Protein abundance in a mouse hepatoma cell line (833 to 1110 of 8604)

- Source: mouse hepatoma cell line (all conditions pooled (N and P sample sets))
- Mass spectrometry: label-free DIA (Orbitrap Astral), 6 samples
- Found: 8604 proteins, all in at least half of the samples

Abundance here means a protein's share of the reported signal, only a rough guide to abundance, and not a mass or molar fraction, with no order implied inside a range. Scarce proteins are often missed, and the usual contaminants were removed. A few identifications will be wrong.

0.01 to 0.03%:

| gene | accession | description |
| --- | --- | --- |
| Abcc5 | Q9R1X5 | ATP-binding cassette sub-family C member 5 |
| Abcf1 | Q6P542 | ATP-binding cassette sub-family F member 1 |
| Acad9 | Q8JZN5 | Complex I assembly factor ACAD9, mitochondrial |
| Acin1 | Q9JIX8 | Apoptotic chromatin condensation inducer in the nucleus |
| Acot9 | Q9R0X4 | Acyl-coenzyme A thioesterase 9, mitochondrial |
| Acp1 | Q9D358 | Low molecular weight phosphotyrosine protein phosphatase |
| Acsf2 | Q8VCW8 | Medium-chain acyl-CoA ligase ACSF2, mitochondrial |
| Actbl2 | Q8BFZ3 | Beta-actin-like protein 2 |
| Afg3l2 | Q8JZQ2 | Mitochondrial inner membrane m-AAA protease component AFG3L2 |
| Ahnak2 | A0A7N9VR94 | AHNAK nucleoprotein 2 |
| Akr1a1 | Q9JII6 | Aldo-keto reductase family 1 member A1 |
| Aldh3a2 | P47740 | Aldehyde dehydrogenase family 3 member A2 |
| Ano6 | Q6P9J9 | Anoctamin-6 |
| Anp32e | P97822 | Acidic leucine-rich nuclear phosphoprotein 32 family member E |
| Apex1 | P28352 | DNA repair nuclease/redox regulator APEX1 |
| Apmap | Q9D7N9 | Adipocyte plasma membrane-associated protein |
| Apoo | Q9DCZ4 | MICOS complex subunit Mic26 |
| Arf6 | P62331 | ADP-ribosylation factor 6 |
| Arhgap1 | Q5FWK3 | Rho GTPase-activating protein 1 |
| Arl8b | Q9CQW2 | ADP-ribosylation factor-like protein 8B |
| Atad3a | Q925I1 | ATPase family AAA domain-containing protein 3A |
| Atp1b3 | P97370 | Sodium/potassium-transporting ATPase subunit beta-3 |
| Auh | Q9JLZ3 | Methylglutaconyl-CoA hydratase, mitochondrial |
| Bad | Q61337 | Bcl2-associated agonist of cell death |
| Baz1b | Q9Z277 | Tyrosine-protein kinase BAZ1B |
| Bcas2 | Q9D287 | Pre-mRNA-splicing factor SPF27 |
| Bzw1 | Q9CQC6 | eIF5-mimic protein 2 |
| Cacybp | Q9CXW3 | Calcyclin-binding protein |
| Capza1 | P47753 | F-actin-capping protein subunit alpha-1 |
| Carhsp1 | Q9CR86 | Calcium-regulated heat stable protein 1 |
| Cars1 | Q9ER72 | Cysteine--tRNA ligase, cytoplasmic |
| Cd2ap | Q9JLQ0 | CD2-associated protein |
| Cgnl1 | Q6AW69 | Cingulin-like protein 1 |
| Cherp | Q8CGZ0 | Calcium homeostasis endoplasmic reticulum protein |
| Chmp4b | Q9D8B3 | Charged multivesicular body protein 4b |
| Cisd3 | B1AR13 | CDGSH iron-sulfur domain-containing protein 3, mitochondrial |
| Clint1 | Q99KN9 | Clathrin interactor 1 |
| Clpx | Q9JHS4 | ATP-dependent clpX-like chaperone, mitochondrial |
| Cltb | Q6IRU5 | Clathrin light chain B |
| Cmas | Q99KK2 | N-acylneuraminate cytidylyltransferase |
| Cmpk1 | Q9DBP5 | UMP-CMP kinase |
| Cnpy4 | Q8BQ47 | Protein canopy homolog 4 |
| Coa3 | Q9D2R6 | Cytochrome c oxidase assembly factor 3 homolog, mitochondrial |
| Colgalt1 | Q8K297 | Procollagen galactosyltransferase 1 |
| Copa | Q8CIE6 | Coatomer subunit alpha |
| Copb1 | Q9JIF7 | Coatomer subunit beta |
| Copg1 | Q9QZE5 | Coatomer subunit gamma-1 |
| Cpne3 | Q8BT60 | Copine-3 |
| Cpox | P36552 | Oxygen-dependent coproporphyrinogen-III oxidase, mitochondrial |
| Creb1 | Q01147 | Cyclic AMP-responsive element-binding protein 1 |
| Crkl | P47941 | Crk-like protein |
| Csnk2b | P67871 | Casein kinase II subunit beta |
| Cstf2 | Q8BIQ5 | Cleavage stimulation factor subunit 2 |
| Ctnna1 | P26231 | Catenin alpha-1 |
| Ctps1 | P70698 | CTP synthase 1 |
| Cyb5r1 | Q9DB73 | NADH-cytochrome b5 reductase 1 |
| Cyp20a1 | Q8BKE6 | Cytochrome P450 20A1 |
| Dag1 | Q62165 | Dystroglycan 1 |
| Ddx1 | Q91VR5 | ATP-dependent RNA helicase DDX1 |
| Ddx18 | Q8K363 | ATP-dependent RNA helicase DDX18 |
| Dglucy | Q8BH86 | D-glutamate cyclase, mitochondrial |
| Dnaja3 | Q99M87 | DnaJ homolog subfamily A member 3, mitochondrial |
| Dnpep | Q9Z2W0 | Aspartyl aminopeptidase |
| Dnttip2 | Q8R2M2 | Deoxynucleotidyltransferase terminal-interacting protein 2 |
| Dpp3 | Q99KK7 | Dipeptidyl peptidase 3 |
| Dtymk | P97930 | Thymidylate kinase |
| Ech1 | O35459 | Delta(3,5)-Delta(2,4)-dienoyl-CoA isomerase, mitochondrial |
| Eci2 | Q9WUR2 | Enoyl-CoA delta isomerase 2 |
| Ecsit | Q9QZH6 | Evolutionarily conserved signaling intermediate in Toll pathway, mitochondrial |
| Eea1 | Q8BL66 | Early endosome antigen 1 |
| Ehd1 | Q9WVK4 | EH domain-containing protein 1 |
| Eif3a | P23116 | Eukaryotic translation initiation factor 3 subunit A |
| Eif3b | Q8JZQ9 | Eukaryotic translation initiation factor 3 subunit B |
| Eif4a3 | Q91VC3 | Eukaryotic initiation factor 4A-III |
| Eif6 | O55135 | Eukaryotic translation initiation factor 6 |
| Eloc | P83940 | Elongin-C |
| Emc1 | Q8C7X2 | ER membrane protein complex subunit 1 |
| Emd | O08579 | Emerin |
| Eny2 | Q9JIX0 | Transcription and mRNA export factor ENY2 |
| Epn2 | Q8CHU3 | Epsin-2 |
| Ero1a | Q8R180 | ERO1-like protein alpha |
| Esyt2 | Q3TZZ7 | Extended synaptotagmin-2 |
| Etf1 | Q8BWY3 | Eukaryotic peptide chain release factor subunit 1 |
| Etfdh | Q921G7 | Electron transfer flavoprotein-ubiquinone oxidoreductase, mitochondrial |
| Fads6 | Q80UG1 | Fatty acid desaturase 6 |
| Fam162a | Q9D6U8 | Protein FAM162A |
| Farsa | Q8C0C7 | Phenylalanine--tRNA ligase alpha subunit |
| Farsb | Q9WUA2 | Phenylalanine--tRNA ligase beta subunit |
| Fat1 | A0A087WRT4 | FAT atypical cadherin 1 |
| Fdx1 | P46656 | Adrenodoxin, mitochondrial |
| Fech | P22315 | Ferrochelatase, mitochondrial |
| Fkbp3 | Q62446 | Peptidyl-prolyl cis-trans isomerase FKBP3 |
| FRRS1 | Q8K385 | Ferric-chelate reductase 1 |
| Ftl1 | P29391 | Ferritin light chain 1 |
| Gadd45gip1 | Q9CR59 | Large ribosomal subunit protein mL64 |
| Gatad2a | Q8CHY6 | Transcriptional repressor p66 alpha |
| Gatd3 | Q9D172 | Glutamine amidotransferase-like class 1 domain-containing protein 3, mitochondrial |
| Gdi1 | P50396 | Rab GDP dissociation inhibitor alpha |
| Glod4 | Q9CPV4 | Glyoxalase domain-containing protein 4 |
| Gnb1 | P62874 | Guanine nucleotide-binding protein G(I)/G(S)/G(T) subunit beta-1 |
| Got1 | P05201 | Aspartate aminotransferase, cytoplasmic |
| Gpc1 | Q9QZF2 | Glypican-1 |
| Gstm1 | P10649 | Glutathione S-transferase Mu 1 |
| Gtf2i | Q9ESZ8 | General transcription factor II-I |
| H1-0 | P10922 | Histone H1.0 |
| Hacd3 | Q8K2C9 | Very-long-chain (3R)-3-hydroxyacyl-CoA dehydratase 3 |
| Hadha | Q8BMS1 | Trifunctional enzyme subunit alpha, mitochondrial |
| Hdgf | P51859 | Hepatoma-derived growth factor |
| Hnrnpa0 | Q9CX86 | Heterogeneous nuclear ribonucleoprotein A0 |
| Hnrnpr | Q3U8W9 | RRM domain-containing protein |
| Hras | Q61411 | GTPase HRas |
| Hsbp1 | Q9CQZ1 | Heat shock factor-binding protein 1 |
| Ifngr1 | P15261 | Interferon gamma receptor 1 |
| Igf2bp3 | Q9CPN8 | Insulin-like growth factor 2 mRNA-binding protein 3 |
| Ipo7 | Q9EPL8 | Importin-7 |
| Iqgap2 | Q3UQ44 | Ras GTPase-activating-like protein IQGAP2 |
| Iws1 | Q8C1D8 | Protein IWS1 homolog |
| Jpt2 | Q6PGH2 | Jupiter microtubule associated homolog 2 |
| Kgd4 | Q9CQX8 | Alpha-ketoglutarate dehydrogenase component 4 |
| Khdrbs3 | Q9R226 | KH domain-containing, RNA-binding, signal transduction-associated protein 3 |
| Lama5 | Q61001 | Laminin subunit alpha-5 |
| Lamb2 | Q61292 | Laminin subunit beta-2 |
| Lap3 | Q9CPY7 | Cytosol aminopeptidase |
| Lars2 | Q8VDC0 | Probable leucine--tRNA ligase, mitochondrial |
| Lemd2 | Q6DVA0 | LEM domain-containing protein 2 |
| Loxl4 | Q924C6 | Lysyl oxidase homolog 4 |
| Lsm12 | Q9D0R8 | Protein LSM12 |
| Map7d1 | A2AJI0 | MAP7 domain-containing protein 1 |
| Mat2b | Q99LB6 | Methionine adenosyltransferase 2 subunit beta |
| Mcm2 | P97310 | DNA replication licensing factor MCM2 |
| Mcm3 | P25206 | DNA replication licensing factor MCM3 |
| Mcm6 | P97311 | DNA replication licensing factor MCM6 |
| Mia2 | Q91ZV0 | Melanoma inhibitory activity protein 2 |
| Micos13 | Q8R404 | MICOS complex subunit MIC13 |
| Mogs | Q80UM7 | Mannosyl-oligosaccharide glucosidase |
| Mrpl10 | Q3TBW2 | Large ribosomal subunit protein uL10m |
| Mrpl17 | Q9D8P4 | Large ribosomal subunit protein bL17m |
| Mrps21 | P58059 | Small ribosomal subunit protein bS21m |
| Mrps27 | Q8BK72 | Small ribosomal subunit protein mS27 |
| Mrps34 | Q9JIK9 | Small ribosomal subunit protein mS34 |
| Mtdh | Q80WJ7 | Protein LYRIC |
| Mtfp1 | Q9CRB8 | Mitochondrial fission process protein 1 |
| Mtpn | P62774 | Myotrophin |
| Mtrex | Q9CZU3 | Exosome RNA helicase MTR4 |
| Mtx2 | O88441 | Metaxin-2 |
| Myh14 | Q6URW6 | Myosin-14 |
| Myo1c | Q9WTI7 | Unconventional myosin-Ic |
| Naa15 | Q80UM3 | N-alpha-acetyltransferase 15, NatA auxiliary subunit |
| Nans | Q99J77 | N-acetylneuraminate-9-phosphate synthase |
| Nap1l4 | Q78ZA7 | Nucleosome assembly protein 1-like 4 |
| Ncbp1 | Q3UYV9 | Nuclear cap-binding protein subunit 1 |
| Ncln | Q8VCM8 | BOS complex subunit NCLN |
| Ncoa5 | Q91W39 | Nuclear receptor coactivator 5 |
| Ncstn | P57716 | Nicastrin |
| Ndufa13 | Q9ERS2 | NADH dehydrogenase [ubiquinone] 1 alpha subcomplex subunit 13 |
| Ndufa2 | Q9CQ75 | NADH dehydrogenase [ubiquinone] 1 alpha subcomplex subunit 2 |
| Ndufs2 | Q91WD5 | NADH dehydrogenase [ubiquinone] iron-sulfur protein 2, mitochondrial |
| Ndufv1 | Q91YT0 | NADH dehydrogenase [ubiquinone] flavoprotein 1, mitochondrial |
| Nfs1 | Q9Z1J3 | Cysteine desulfurase |
| Nol4l | Q6DIB4 | Nucleolar protein 4-like |
| Npc2 | Q9Z0J0 | NPC intracellular cholesterol transporter 2 |
| Nsun2 | Q1HFZ0 | RNA cytosine C(5)-methyltransferase NSUN2 |
| Nucb1 | Q02819 | Nucleobindin-1 |
| Nudt21 | Q9CQF3 | Cleavage and polyadenylation specificity factor subunit 5 |
| Nup88 | Q8CEC0 | Nuclear pore complex protein Nup88 |
| Nup98 | Q6PFD9 | Nuclear pore complex protein Nup98-Nup96 |
| Ogdh | Q60597 | 2-oxoglutarate dehydrogenase complex component E1 |
| Pabpn1 | Q8CCS6 | Polyadenylate-binding protein 2 |
| Pacsin2 | Q9WVE8 | Protein kinase C and casein kinase substrate in neurons protein 2 |
| Palm | Q9Z0P4 | Paralemmin-1 |
| Pam16 | Q9CQV1 | Mitochondrial import inner membrane translocase subunit TIM16 |
| Park7 | Q99LX0 | Parkinson disease protein 7 homolog |
| Parp1 | P11103 | Poly [ADP-ribose] polymerase 1 |
| Pcmt1 | P23506 | Protein-L-isoaspartate(D-aspartate) O-methyltransferase |
| Pdap1 | Q3UHX2 | 28 kDa heat- and acid-stable phosphoprotein |
| Pdcd10 | Q8VE70 | Programmed cell death protein 10 |
| Pdlim5 | Q8CI51 | PDZ and LIM domain protein 5 |
| Pelp1 | Q9DBD5 | Proline-, glutamic acid- and leucine-rich protein 1 |
| Pfas | Q5SUR0 | Phosphoribosylformylglycinamidine synthase |
| Pfdn2 | O70591 | Prefoldin subunit 2 |
| Pfdn6 | Q03958 | Prefoldin subunit 6 |
| Pgam1 | Q9DBJ1 | Phosphoglycerate mutase 1 |
| Pgam5 | Q8BX10 | Serine/threonine-protein phosphatase PGAM5, mitochondrial |
| Phf3 | B2RQG2 | PHD finger protein 3 |
| Plin2 | P43883 | Perilipin-2 |
| Pls3 | Q99K51 | Plastin-3 |
| Pmpcb | Q9CXT8 | Mitochondrial-processing peptidase subunit beta |
| Ppa2 | Q91VM9 | Inorganic pyrophosphatase 2, mitochondrial |
| Ppie | Q9QZH3 | Peptidyl-prolyl cis-trans isomerase E |
| Preb | Q9WUQ2 | Guanine nucleotide-exchange factor SEC12 |
| Prep | Q9QUR6 | Prolyl endopeptidase |
| Prpf3 | Q922U1 | U4/U6 small nuclear ribonucleoprotein Prp3 |
| Prpf31 | Q8CCF0 | U4/U6 small nuclear ribonucleoprotein Prp31 |
| Prrc2c | Q3TLH4 | Protein PRRC2C |
| Psma3 | O70435 | Proteasome subunit alpha type-3 |
| Psmb7 | P70195 | Proteasome subunit beta type-7 |
| Psmd11 | Q8BG32 | 26S proteasome non-ATPase regulatory subunit 11 |
| Psmd12 | Q9D8W5 | 26S proteasome non-ATPase regulatory subunit 12 |
| Psmd2 | Q8VDM4 | 26S proteasome non-ATPase regulatory subunit 2 |
| Psmd6 | Q99JI4 | 26S proteasome non-ATPase regulatory subunit 6 |
| Psmd7 | P26516 | 26S proteasome non-ATPase regulatory subunit 7 |
| Psme2 | P97372 | Proteasome activator complex subunit 2 |
| Pspc1 | Q8R326 | Paraspeckle component 1 |
| Ptcd3 | Q14C51 | Small ribosomal subunit protein mS39 |
| Puf60 | Q3UEB3 | Poly(U)-binding-splicing factor PUF60 |
| Rab35 | Q6PHN9 | Ras-related protein Rab-35 |
| Rab5a | Q9CQD1 | Ras-related protein Rab-5A |
| Rab9a | Q9R0M6 | Ras-related protein Rab-9A |
| Rad21 | Q61550 | Double-strand-break repair protein rad21 homolog |
| Rae1 | Q8C570 | mRNA export factor |
| Raly | Q64012 | RNA-binding protein Raly |
| Rbm42 | Q91V81 | RNA-binding protein 42 |
| Rbm8a | Q9CWZ3 | RNA-binding protein 8A |
| Rbms1 | Q91W59 | RNA-binding motif, single-stranded-interacting protein 1 |
| Rbpms | Q9WVB0 | RNA-binding protein with multiple splicing |
| Rhob | P62746 | Rho-related GTP-binding protein RhoB |
| Rpl37a | P61514 | Large ribosomal subunit protein eL43 |
| Rpn2 | Q9DBG6 | Dolichyl-diphosphooligosaccharide--protein glycosyltransferase subunit 2 |
| Rps11 | P62281 | Small ribosomal subunit protein uS17 |
| Rps19bp1 | Q8C6B9 | Active regulator of SIRT1 |
| Rps27l | Q6ZWY3 | Small ribosomal subunit protein eS27-like |
| Rsl1d1 | Q8BVY0 | Ribosomal L1 domain-containing protein 1 |
| Rsu1 | Q01730 | Ras suppressor protein 1 |
| S100a13 | P97352 | Protein S100-A13 |
| Samhd1 | Q60710 | Deoxynucleoside triphosphate triphosphohydrolase SAMHD1 |
| Sap18 | O55128 | Histone deacetylase complex subunit SAP18 |
| Sart1 | Q9Z315 | U4/U6.U5 tri-snRNP-associated protein 1 |
| Scrib | Q80U72 | Protein scribble homolog |
| Sec23ip | Q6NZC7 | SEC23-interacting protein |
| Sec61g | P60060 | Protein transport protein Sec61 subunit gamma |
| Septin2 | P42208 | Septin-2 |
| Serpinb9 | O08797 | Leukocyte elastase inhibitor |
| Sgta | Q8BJU0 | Small glutamine-rich tetratricopeptide repeat-containing protein alpha |
| Sh3d19 | Q91X43 | SH3 domain-containing protein 19 |
| Slc35a4 | A0A087WQH8 | Solute carrier family 35, member A4 |
| Slc38a2 | Q8CFE6 | Sodium-coupled neutral amino acid symporter 2 |
| Smarca5 | Q91ZW3 | SWI/SNF-related matrix-associated actin-dependent regulator of chromatin subfamily A member 5 |
| Smarce1 | O54941 | SWI/SNF-related matrix-associated actin-dependent regulator of chromatin subfamily E member 1 |
| Smc3 | Q9CW03 | Structural maintenance of chromosomes protein 3 |
| Snrnp40 | Q6PE01 | U5 small nuclear ribonucleoprotein 40 kDa protein |
| Spcs2 | Q9CYN2 | Signal peptidase complex subunit 2 |
| Spr | Q64105 | Sepiapterin reductase |
| Sri | Q6P069 | Sorcin |
| Srm | Q64674 | Spermidine synthase |
| Srp68 | Q8BMA6 | Signal recognition particle subunit SRP68 |
| Srpra | Q9DBG7 | Signal recognition particle receptor subunit alpha |
| Srsf6 | Q3TWW8 | Serine/arginine-rich splicing factor 6 |
| Ssb | P32067 | Lupus La protein homolog |
| Sting1 | Q3TBT3 | Stimulator of interferon genes protein |
| Strap | Q9Z1Z2 | Serine-threonine kinase receptor-associated protein |
| Suox | Q8R086 | Sulfite oxidase, mitochondrial |
| Syne1 | Q6ZWR6 | Nesprin-1 |
| Tars1 | Q9D0R2 | Threonine--tRNA ligase 1, cytoplasmic |
| Tbrg4 | Q91YM4 | FAST kinase domain-containing protein 4 |
| Tgm2 | P21981 | Protein-glutamine gamma-glutamyltransferase 2 |
| Thyn1 | Q91YJ3 | Thymocyte nuclear protein 1 |
| Tma7 | Q8K003 | Translation machinery-associated protein 7 |
| Tmco1 | Q921L3 | Calcium load-activated calcium channel |
| Tmem160 | Q9D938 | Transmembrane protein 160 |
| Tmprss13 | Q5U405 | Transmembrane protease serine 13 |
| Tmtc3 | Q8BRH0 | Protein O-mannosyl-transferase TMTC3 |
| Tomm70 | Q9CZW5 | Mitochondrial import receptor subunit TOM70 |
| Tpp2 | Q64514 | Tripeptidyl-peptidase 2 |
| Trir | Q9D735 | Telomerase RNA component interacting RNase |
| Tubg1 | P83887 | Tubulin gamma-1 chain |
| Ube2k | P61087 | Ubiquitin-conjugating enzyme E2 K |
| Ugt2b34 | Q8K154 | UDP-glucuronosyltransferase |
| Uso1 | Q9Z1Z0 | General vesicular transport factor p115 |
| Usp9x | P70398 | Ubiquitin carboxyl-terminal hydrolase 9X |
| Utrn | E9Q6R7 | Utrophin |
| Vamp5 | Q9Z2P8 | Vesicle-associated membrane protein 5 |
| Vamp7 | P70280 | Vesicle-associated membrane protein 7 |
| Vcl | Q64727 | Vinculin |
| Wars1 | P32921 | Tryptophan--tRNA ligase, cytoplasmic |
| Wdr43 | Q6ZQL4 | WD repeat-containing protein 43 |
| Xpo1 | Q6P5F9 | Exportin-1 |
| Yme1l1 | O88967 | ATP-dependent zinc metalloprotease YME1L1 |
| Zfr | O88532 | Zinc finger RNA-binding protein |